# PF3D7_1231800 – Asparagine-rich protein, putative in Plasmodium falciparum [Q8I5A3]

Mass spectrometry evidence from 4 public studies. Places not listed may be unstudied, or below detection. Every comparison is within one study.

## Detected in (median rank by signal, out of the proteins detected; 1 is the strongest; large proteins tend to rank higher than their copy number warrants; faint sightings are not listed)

* asexual blood stage (Plasmodium falciparum with Homo sapiens): rank 870 of 5900 (1 study)
* cultured cells: rank 1500 of 3800 (2 studies, 1100 to 1900)
* cultured cells (Plasmodium falciparum with Homo sapiens): rank 1500 of 2600 (1 study)
* gametocytes: rank 2900 of 4300 (1 study)

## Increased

* Plasmodium falciparum gametocytes in cultured human red blood cells | GD1 knockout vs wild type, day 3 | 2.4x (n=5)
* Plasmodium falciparum gametocytes in cultured human red blood cells | GD1 knockout vs wild type, day 5 | 1.9x (n=5)
* Plasmodium falciparum IGP2 gametocytes in cultured human red blood cells | DPL deletion vs wild type, day 9 | 1.6x (n=4)

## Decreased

* Plasmodium falciparum parasites in cultured human red blood cells, whole cell lysate | GID1 knockout vs wild type | 2.1x (n=5)